Rattus norvegicus Gprin3 (GPRIN family member 3)

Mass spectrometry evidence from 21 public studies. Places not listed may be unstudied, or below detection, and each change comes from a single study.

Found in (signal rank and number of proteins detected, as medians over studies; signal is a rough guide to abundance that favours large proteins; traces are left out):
  INS-1 cells | rank 710 of 5000 (1 study)
  INS-1E cells | rank 1800 of 6300 (2 studies, 1700 to 1900)
  heart | rank 1100 of 2100 (3 studies, 510 to 3000)
  neurointermediate lobe of pituitary | rank 2000 of 7400 (2 studies, 1600 to 2400)
  right atrium | rank 2100 of 5700 (1 study)
  left atrium | rank 2100 of 5600 (1 study)
  liver | rank 1800 of 3500 (2 studies, 990 to 2500)
  nucleus accumbens | rank 2400 of 5900 (2 studies, 2100 to 2700)
  right ventricle | rank 2600 of 5300 (1 study)
  brain | rank 2800 of 6100 (2 studies, 1900 to 3600)
  left ventricle | rank 2800 of 5400 (1 study)
  medial amygdala | rank 2800 of 4500 (1 study)
  hippocampus | rank 3800 of 8000 (3 studies, 3600 to 4700)

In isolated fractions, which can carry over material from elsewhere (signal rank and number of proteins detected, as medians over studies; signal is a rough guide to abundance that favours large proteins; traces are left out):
  INS-1E cells, membranes | rank 960 of 9300 (1 study)
  striatum, membranes | rank 680 of 2400 (1 study)
  INS-1E cells, nucleus | rank 2100 of 9300 (1 study)

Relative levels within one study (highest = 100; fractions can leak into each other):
  left atrium 100, right atrium 90, right ventricle 58, left ventricle 46
  fractions of INS-1E cells: membranes 100, whole 47, nucleus 40, cytoplasm 8

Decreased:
  neonatal rat ventricular myocytes in culture | Tbx18 transduction vs GFP transduction | 1.7x (n=5)

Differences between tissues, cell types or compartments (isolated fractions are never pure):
  Rattus norvegicus INS-1E cells | cytoplasm vs total lysate | 7.4x lower (n=3)
  Rattus norvegicus INS-1E cells | membrane fraction vs total lysate | 1.8x higher (n=3)
  heart tissue of rats | left atrium vs left ventricle | 2x higher (n=3)
  heart tissue of rats | right atrium vs right ventricle | 1.5x higher (n=3)